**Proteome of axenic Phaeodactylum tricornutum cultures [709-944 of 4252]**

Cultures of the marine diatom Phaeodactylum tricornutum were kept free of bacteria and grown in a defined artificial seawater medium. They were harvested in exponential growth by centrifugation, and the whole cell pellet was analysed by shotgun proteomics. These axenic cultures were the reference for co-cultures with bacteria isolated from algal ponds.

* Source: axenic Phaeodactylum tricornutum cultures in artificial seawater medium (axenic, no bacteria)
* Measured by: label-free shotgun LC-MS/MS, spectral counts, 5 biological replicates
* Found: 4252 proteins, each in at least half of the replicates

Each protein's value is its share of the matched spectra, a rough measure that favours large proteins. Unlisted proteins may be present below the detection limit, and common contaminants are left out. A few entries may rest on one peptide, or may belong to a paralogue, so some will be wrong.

Predicted protein {ECO:0000313 (Phatr3_J46243.p1): 0.037%; Magnesium-protoporphyrin IX methyltransferase {ECO:0000313 (CHLM): 0.037%; Predicted protein {ECO:0000313 (Phatr3_draftJ1764.p1): 0.037%; Large ribosomal subunit protein uL11c (rpl11): 0.037%; Predicted protein {ECO:0000313 (Phatr3_J4266.p1): 0.037%; Kinesin family-like protein {ECO:0000313 (PT-KIF5): 0.037%; Predicted protein {ECO:0000313 (Phatr3_J44526.p1): 0.037%; Predicted protein {ECO:0000313 (Phatr3_J49639.p1): 0.037%; Predicted protein {ECO:0000313 (Phatr3_J44482.p1): 0.037%; Solute carrier protein 4 family {ECO:0000313 (PTSLC4-2): 0.037%; Thioredoxin h {ECO:0000313 (TRX-H2): 0.037%.
Predicted protein {ECO:0000313 (Phatr3_J17954.p1): 0.037%; Predicted protein {ECO:0000313 (Phatr3_J45285.p1): 0.037%; Predicted protein {ECO:0000313 (RAB2): 0.037%; Predicted protein {ECO:0000313 (Phatr3_J29097.p1): 0.037%; Predicted protein {ECO:0000313 (Phatr3_J11722.p1): 0.037%; Predicted protein {ECO:0000313 (Phatr3_EG02312.p1): 0.037%; Predicted protein {ECO:0000313 (Phatr3_J47178.p1): 0.037%; Predicted protein {ECO:0000313 (Phatr3_J54869.p1): 0.037%; Ribosomal protein L15 {ECO:0000256 (Phatr3_J25714.p1): 0.037%; Large ribosomal subunit protein uL2c (rpl2): 0.037%; Predicted protein {ECO:0000313 (Phatr3_J39304.p1): 0.037%.
Phatr3_J3241.p1: 0.037%; Predicted protein {ECO:0000313 (Phatr3_J50256.p1): 0.037%; Putative uncharacterized protein {ECO:0000313 (Phatr3_J48278.p1): 0.037%; Cytochrome b-c1 complex subunit Rieske, mitochondrial {ECO:0000256 (Phatr3_J12233.p1): 0.037%; Predicted protein {ECO:0000313 (Phatr3_J18036.p1): 0.037%; Predicted protein {ECO:0000313 (Phatr3_J48723.p1): 0.037%; Predicted protein {ECO:0000313 (Phatr3_J54536.p1): 0.037%; Predicted protein {ECO:0000313 (Phatr3_J30690.p1): 0.037%; Predicted protein {ECO:0000313 (Phatr3_J9171.p1): 0.037%; Predicted protein {ECO:0000313 (Phatr3_J44383.p1): 0.037%; Phatr3_EG00957.p1: 0.037%.
Predicted protein {ECO:0000313 (Phatr3_draftJ474.p1): 0.037%; Predicted protein {ECO:0000313 (Phatr3_EG02322.p1): 0.037%; Predicted protein {ECO:0000313 (Phatr3_J48524.p1): 0.037%; Predicted protein {ECO:0000313 (Phatr3_J25204.p1): 0.037%; Predicted protein {ECO:0000313 (Phatr3_J16391.p1): 0.037%; Predicted protein {ECO:0000313 (Phatr3_J21513.p1): 0.036%; Methionine aminopeptidase 1 {ECO:0000256 (Phatr3_draftJ561.p1): 0.036%; Predicted protein {ECO:0000313 (Phatr3_J11735.p1): 0.036%; Predicted protein {ECO:0000313 (Phatr3_J43352.p1): 0.036%; Predicted protein {ECO:0000313 (Phatr3_J30246.p1): 0.036%; Phatr3_J13894.p1: 0.036%.
Predicted protein {ECO:0000313 (Phatr3_J42990.p1): 0.036%; Short chain acyl-coenzyme A dehydrogenase {ECO:0000313 (ACD1): 0.036%; Predicted protein {ECO:0000313 (Phatr3_J3171.p1): 0.036%; Ornithine cyclodeaminase {ECO:0000313 (Phatr3_J54222.p1): 0.036%; Predicted protein {ECO:0000313 (Phatr3_J47283.p1): 0.036%; Acetyl-coenzyme A synthetase {ECO:0000256 (Phatr3_draftJ645.p1): 0.036%; Predicted protein {ECO:0000313 (Phatr3_J40199.p1): 0.036%; Predicted protein {ECO:0000313 (Phatr3_J20948.p1): 0.036%; Predicted protein {ECO:0000313 (Phatr3_J48726.p1): 0.036%; Predicted protein {ECO:0000313 (Phatr3_EG02250.p1): 0.036%; Aspartate transaminase {ECO:0000313 (AAT_1): 0.036%.
Phatr3_EG02518.p1: 0.036%; Predicted protein {ECO:0000313 (Phatr3_J23371.p1): 0.035%; Predicted protein {ECO:0000313 (Phatr3_J16430.p1): 0.035%; Phatr3_J16455.p1: 0.035%; Predicted protein {ECO:0000313 (UNC18): 0.035%; Small ribosomal subunit protein uS4c (rps4): 0.035%; Predicted protein {ECO:0000313 (Phatr3_J44486.p1): 0.035%; Predicted protein {ECO:0000313 (Phatr3_J45277.p1): 0.035%; Carnitine o-acetyltransferase {ECO:0000313 (CAT2): 0.035%; Histone H4 {ECO:0000256 (H4-1B): 0.035%; Predicted protein {ECO:0000313 (Phatr3_draftJ420.p1): 0.035%.
Protein fucoxanthin chlorophyll a/c protein {ECO:0000313 (LHCF8): 0.035%; Predicted protein {ECO:0000313 (CLC): 0.035%; Phatr3_EG02076.p1: 0.035%; Phatr3_J30977.p1: 0.035%; Predicted protein {ECO:0000313 (Phatr3_J50451.p1): 0.035%; Predicted protein {ECO:0000313 (Phatr3_J49523.p1): 0.035%; ATP synthase subunit b, chloroplastic (atpF): 0.035%; Predicted protein {ECO:0000313 (Phatr3_J48315.p1): 0.035%; Predicted protein {ECO:0000313 (Phatr3_J38124.p1): 0.034%; Phatr3_EG01852.p1: 0.034%; Predicted protein {ECO:0000313 (Phatr3_J30003.p1): 0.034%.
Eukaryotic translation initiation factor 3 subunit I {ECO:0000256 (Phatr3_J39526.p1): 0.034%; Predicted protein {ECO:0000313 (Phatr3_J23687.p1): 0.034%; Predicted protein {ECO:0000313 (Phatr3_J25331.p1): 0.034%; Predicted protein {ECO:0000313 (Phatr3_J42426.p1): 0.034%; Regulatory proteasome non-atpase subunit 6 {ECO:0000313 (RPN6): 0.034%; Predicted protein {ECO:0000313 (Phatr3_J23324.p1): 0.034%; Predicted protein {ECO:0000313 (Phatr3_J49897.p1): 0.034%; Dehydrogenase {ECO:0000313 (Phatr3_J54834.p1): 0.034%; Kinase adenylate kinase {ECO:0000313 (ADK): 0.034%; Phatr3_EG01738.p1: 0.034%; Predicted protein {ECO:0000313 (Phatr3_draftJ611.p1): 0.034%.
Phatr3_EG02522.p1: 0.034%; Actin related protein {ECO:0000313 (ARP1): 0.034%; Predicted protein {ECO:0000313 (Phatr3_J12004.p1): 0.034%; Predicted protein {ECO:0000313 (Phatr3_J46880.p1): 0.034%; Predicted protein {ECO:0000313 (Phatr3_J40158.p1): 0.034%; Predicted protein {ECO:0000313 (Phatr3_J49056.p1): 0.034%; Predicted protein {ECO:0000313 (Phatr3_J17332.p1): 0.034%; Fucoxanthin chlorophyll a/c protein {ECO:0000313 (Phatr3_J17531.p1): 0.034%; PDS-like 1, phytoene desaturase-like protein, phytoene dehydrogenase-like protein {ECO:0000313 (PDS-LIKE1): 0.034%; Protoporphyrinogen oxidase {ECO:0000313 (PPO): 0.034%; Predicted protein {ECO:0000313 (Phatr3_J47134.p1): 0.034%.
Predicted protein {ECO:0000313 (Phatr3_J10747.p1): 0.034%; Predicted protein {ECO:0000313 (Phatr3_J49879.p1): 0.034%; Predicted protein {ECO:0000313 (Phatr3_J44343.p1): 0.034%; Predicted protein {ECO:0000313 (Phatr3_J45797.p1): 0.033%; 2-hydroxyacid dehydrogenase {ECO:0000313 (Phatr3_J45592.p1): 0.033%; Predicted protein {ECO:0000313 (AP2MU): 0.033%; Predicted protein {ECO:0000313 (Phatr3_J43162.p1): 0.033%; Predicted protein {ECO:0000313 (Phatr3_J46502.p1): 0.033%; Myosin D {ECO:0000313 (Phatr3_J432.p1): 0.033%; Predicted protein {ECO:0000313 (Phatr3_EG02354.p1): 0.033%; Predicted protein {ECO:0000313 (Phatr3_J29967.p1): 0.033%.
Predicted protein {ECO:0000313 (Phatr3_J20773.p1): 0.033%; Predicted protein {ECO:0000313 (Phatr3_J47887.p1): 0.033%; Bifunctional trehalose-6-phosphate synthase {ECO:0000313 (TPS1): 0.033%; Predicted protein {ECO:0000313 (Phatr3_EG02394.p1): 0.033%; Regulatory proteasome non-atpase subunit 3 {ECO:0000313 (RPN3): 0.033%; Phatr3_J24019.p1: 0.033%; Predicted protein {ECO:0000313 (Phatr3_J16074.p1): 0.033%; Predicted protein {ECO:0000313 (Phatr3_J54979.p1): 0.033%; Predicted protein {ECO:0000313 (Phatr3_J14995.p1): 0.033%; Phatr3_EG02122.p1: 0.033%; Predicted protein {ECO:0000313 (Phatr3_EG02640.p1): 0.033%.
Phatr3_EG00373.p1: 0.033%; Predicted protein {ECO:0000313 (Phatr3_J42255.p1): 0.033%; Predicted protein {ECO:0000313 (Phatr3_J43097.p1): 0.033%; Predicted protein {ECO:0000313 (Phatr3_J25752.p1): 0.033%; Predicted protein {ECO:0000313 (Phatr3_J46282.p1): 0.033%; Predicted protein {ECO:0000313 (Phatr3_J12713.p1): 0.033%; Predicted protein {ECO:0000313 (Phatr3_J45609.p1): 0.033%; Predicted protein {ECO:0000313 (Phatr3_J12280.p1): 0.033%; Predicted protein {ECO:0000313 (Phatr3_J4550.p1): 0.032%; Predicted protein {ECO:0000313 (Phatr3_EG02223.p1): 0.032%; Predicted protein {ECO:0000313 (Phatr3_J48306.p1): 0.032%.
Predicted protein {ECO:0000313 (Phatr3_J15374.p1): 0.032%; Predicted protein {ECO:0000313 (Phatr3_J29885.p1): 0.032%; Predicted protein {ECO:0000313 (Phatr3_J34853.p1): 0.032%; Peptidyl-prolyl cis-trans isomerase {ECO:0000256 (Phatr3_J5668.p1): 0.032%; Chorismate synthase {ECO:0000256 (Phatr3_J43429.p1): 0.032%; Predicted protein {ECO:0000313 (Phatr3_J48728.p1): 0.032%; Predicted protein {ECO:0000313 (Phatr3_J16537.p1): 0.032%; Regulatory proteasome non-atpase subunit 5 {ECO:0000313 (RPN5): 0.032%; Predicted protein {ECO:0000313 (Phatr3_J42757.p1): 0.032%; Predicted protein {ECO:0000313 (Phatr3_J15689.p1): 0.032%; Predicted protein {ECO:0000313 (Phatr3_J24186.p1): 0.032%.
Phatr3_EG02174.p1: 0.032%; Predicted protein {ECO:0000313 (Phatr3_J43657.p1): 0.032%; Predicted protein {ECO:0000313 (Phatr3_EG02346.p1): 0.032%; Predicted protein {ECO:0000313 (AP4BETA): 0.032%; Nucleoside diphosphate kinase {ECO:0000256 (NDK3): 0.032%; Phosphoserine phosphatase {ECO:0000313 (PSP): 0.032%; Predicted protein {ECO:0000313 (Phatr3_J48661.p1): 0.032%; Predicted protein {ECO:0000313 (Phatr3_J49202.p1): 0.032%; Metacaspase {ECO:0000313 (Phatr3_J54873.p1): 0.032%; Predicted protein {ECO:0000313 (Phatr3_J50464.p1): 0.032%; Predicted protein {ECO:0000313 (Phatr3_J23691.p1): 0.032%.
Phatr3_J1494.p1: 0.032%; Formidase {ECO:0000313 (Phatr3_J54476.p1): 0.032%; Predicted protein {ECO:0000313 (Phatr3_J46735.p1): 0.032%; Predicted protein {ECO:0000313 (Phatr3_J49114.p1): 0.032%; Elongation factor Ts, mitochondrial {ECO:0000256 (Phatr3_J31768.p1): 0.032%; Predicted protein {ECO:0000313 (Phatr3_J22666.p1): 0.032%; Predicted protein {ECO:0000313 (Phatr3_J49791.p1): 0.031%; Peptidyl-prolyl cis-trans isomerase {ECO:0000256 (Phatr3_J19690.p1): 0.031%; Predicted protein {ECO:0000313 (Phatr3_J41601.p1): 0.031%; Peroxiredoxin {ECO:0000313 (Phatr3_J22388.p1): 0.031%; Predicted protein {ECO:0000313 (Phatr3_J51291.p1): 0.031%.
Predicted protein {ECO:0000313 (Phatr3_J43060.p1): 0.031%; Ferredoxin--NADP reductase {ECO:0000256 (Phatr3_J42018.p1): 0.031%; Predicted protein {ECO:0000313 (Phatr3_J28219.p1): 0.031%; Predicted protein {ECO:0000313 (Phatr3_J13331.p1): 0.031%; Predicted protein {ECO:0000313 (Phatr3_J23444.p1): 0.031%; Predicted protein {ECO:0000313 (Phatr3_J10774.p1): 0.031%; Predicted protein {ECO:0000313 (SNAP): 0.031%; Predicted protein {ECO:0000313 (Phatr3_J14260.p1): 0.031%; Phatr3_EG00065.p1: 0.031%; Phatr3_EG01536.p1: 0.031%; Phatr3_J39529.p1: 0.031%.
Predicted protein {ECO:0000313 (Phatr3_J49764.p1): 0.031%; Predicted protein {ECO:0000313 (Phatr3_J47828.p1): 0.031%; Phatr3_EG00875.p1: 0.031%; Phatr3_J30572.p1: 0.031%; Predicted protein {ECO:0000313 (Phatr3_J45297.p1): 0.031%; Predicted protein {ECO:0000313 (Phatr3_J27125.p1): 0.031%; 5-hydroxyisourate hydrolase {ECO:0000256 (Phatr3_J49522.p1): 0.031%; Catalase {ECO:0000256 (Phatr3_J22418.p1): 0.031%; Phatr3_J52368.p1: 0.031%; 40S ribosomal protein S21 {ECO:0000256 (Phatr3_J30670.p1): 0.031%; Aspartokinase {ECO:0000256 (Phatr3_J52316.p1): 0.031%.
Predicted protein {ECO:0000313 (Phatr3_J9653.p1): 0.031%; Predicted protein {ECO:0000313 (Phatr3_J34061.p1): 0.03%; Predicted protein {ECO:0000313 (Phatr3_J48901.p1): 0.03%; Predicted protein {ECO:0000313 (Phatr3_J42858.p1): 0.03%; Glutamine synthetase {ECO:0000256 (Phatr3_J51092.p1): 0.03%; Chromatin remodeling-related protein {ECO:0000313 (Phatr3_J54092.p1): 0.03%; Predicted protein {ECO:0000313 (Phatr3_EG02431.p1): 0.03%; Proteasome subunit alpha type {ECO:0000256 (Phatr3_EG02638.p1): 0.03%; Predicted protein {ECO:0000313 (Phatr3_J48918.p1): 0.03%; Predicted protein {ECO:0000313 (Phatr3_J16840.p1): 0.03%; Predicted protein {ECO:0000313 (Phatr3_J13382.p1): 0.03%.
Tocopherol cyclase {ECO:0000313 (VTE1): 0.03%; Predicted protein {ECO:0000313 (Phatr3_J46612.p1): 0.03%; Pyrroline-5-carboxylate reductase {ECO:0000256 (Phatr3_J25379.p1): 0.03%; Predicted protein {ECO:0000313 (Phatr3_EG02290.p1): 0.03%; Lactyolglutathione lyase {ECO:0000313 (GLXI): 0.03%; Phatr3_J15968.p1: 0.03%; Violaxanthin deepoxidase {ECO:0000313 (VDE): 0.03%; Phatr3_J52108.p1: 0.03%; Triose phosphate/phosphate translocator {ECO:0000313 (TPT1): 0.03%; Predicted protein {ECO:0000313 (Phatr3_J27877.p1): 0.03%; F-actin capping protein {ECO:0000313 (Phatr3_J35252.p1): 0.03%.
Predicted protein {ECO:0000313 (Phatr3_J18585.p1): 0.03%; Predicted protein {ECO:0000313 (Phatr3_J5851.p1): 0.03%; Predicted protein {ECO:0000313 (Phatr3_J50047.p1): 0.03%; Predicted protein {ECO:0000313 (Phatr3_J47590.p1): 0.03%; Predicted protein {ECO:0000313 (Phatr3_J36175.p1): 0.03%; Predicted protein {ECO:0000313 (Phatr3_J11305.p1): 0.03%; Predicted protein {ECO:0000313 (Phatr3_J48010.p1): 0.03%; Predicted protein {ECO:0000313 (Phatr3_J48245.p1): 0.03%; Predicted protein {ECO:0000313 (Phatr3_J43133.p1): 0.03%; Predicted protein {ECO:0000313 (Phatr3_J8113.p1): 0.03%; Predicted protein {ECO:0000313 (Phatr3_J48533.p1): 0.03%.
Predicted protein {ECO:0000313 (RABX1): 0.03%; Predicted protein {ECO:0000313 (Phatr3_J35262.p1): 0.03%; Predicted protein {ECO:0000313 (Phatr3_J15641.p1): 0.03%; Predicted protein {ECO:0000313 (Phatr3_J13240.p1): 0.029%; Predicted protein {ECO:0000313 (Phatr3_J49313.p1): 0.029%; Endo-1,3-beta-glucosidase {ECO:0000313 (Phatr3_EG02526.p1): 0.029%; Predicted protein {ECO:0000313 (Phatr3_J12366.p1): 0.029%; Predicted protein {ECO:0000313 (Phatr3_J39961.p1): 0.029%; Predicted protein {ECO:0000313 (Phatr3_J10617.p1): 0.029%; Predicted protein {ECO:0000313 (Phatr3_J43950.p1): 0.029%; Predicted protein {ECO:0000313 (Phatr3_J44335.p1): 0.029%.
Predicted protein {ECO:0000313 (Phatr3_J17846.p1): 0.029%; Predicted protein {ECO:0000313 (Phatr3_J33768.p1): 0.029%; Predicted protein {ECO:0000313 (Phatr3_EG02503.p1): 0.029%; Predicted protein {ECO:0000313 (Phatr3_J45053.p1): 0.029%; phenylalanine tRNA synthetase (chloroplast) (YP_874449.1): 0.029%.